Title: Equus caballus RPL9 (Large ribosomal subunit protein uL6)

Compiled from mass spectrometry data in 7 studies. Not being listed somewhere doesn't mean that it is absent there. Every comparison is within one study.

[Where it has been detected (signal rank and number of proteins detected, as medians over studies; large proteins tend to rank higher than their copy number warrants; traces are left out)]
articular cartilage — rank 250 of 3000 (1 study)
endometrium — rank 280 of 2000 (1 study)
left ventricle — rank 980 of 4500 (1 study)
left atrium — rank 900 of 3500 (2 studies, 770 to 1000)
right atrium — rank 1100 of 4800 (1 study)
right ventricle — rank 1100 of 4600 (1 study)
dental pulp — rank 520 of 880 (1 study)
superficial digital flexor tendon — rank 1700 of 4600 (1 study)
myofibroblasts — rank 1400 of 3200 (1 study)
common digital extensor tendon — rank 1900 of 3800 (1 study)
deep digital flexor tendon — rank 2400 of 3900 (1 study)